A0A480TU09 Protein NipSnap homolog 3A isoform 1, Sus scrofa

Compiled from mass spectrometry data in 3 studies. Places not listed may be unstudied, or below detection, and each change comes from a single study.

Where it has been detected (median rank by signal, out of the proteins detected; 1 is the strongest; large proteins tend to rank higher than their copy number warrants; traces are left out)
* heart: #840 of 1400 (1 study)
* vocal fold: #920 of 1600 (1 study)
* artery: #1300 of 2100 (1 study)